# Brap BRCA1-associated protein, Rattus norvegicus

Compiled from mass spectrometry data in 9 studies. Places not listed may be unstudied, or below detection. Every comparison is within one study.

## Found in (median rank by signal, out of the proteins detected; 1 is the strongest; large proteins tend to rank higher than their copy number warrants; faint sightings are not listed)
• kidney: rank 3800 of 7600 (2 studies, 3300 to 4200)
• spinal cord: rank 3700 of 6700 (2 studies, 3500 to 4000)
• trigeminal ganglion: rank 3200 of 4800 (1 study)
• INS-1E cells: rank 5100 of 10000 (1 study)
• primitive heart tube: rank 4400 of 7100 (1 study)
• neurointermediate lobe of pituitary: rank 4400 of 6800 (1 study)

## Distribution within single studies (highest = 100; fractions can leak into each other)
• fractions of INS-1E cells: cytoplasm 100, whole 43, nucleus 17, membranes 14

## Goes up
• 1 day of differentiation vs undifferentiated myoblasts [membrane-enriched fraction of rat L6 myoblast cell line differentiated into myotubes]: 1.4× (n=3)
• 3 days of differentiation vs undifferentiated myoblasts [membrane-enriched fraction of rat L6 myoblast cell line differentiated into myotubes]: 1.5× (n=3)
• 7-day myotubes vs undifferentiated myoblasts [membrane-enriched fraction of rat L6 myoblast cell line differentiated into myotubes]: 1.5× (n=3)

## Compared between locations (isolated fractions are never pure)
• cytoplasm vs total lysate [Rattus norvegicus INS-1E cells]: 1.7× higher (n=3)
• membrane fraction vs total lysate [Rattus norvegicus INS-1E cells]: 3.9× lower (n=3)
• nucleus vs total lysate [Rattus norvegicus INS-1E cells]: 2.7× lower (n=3)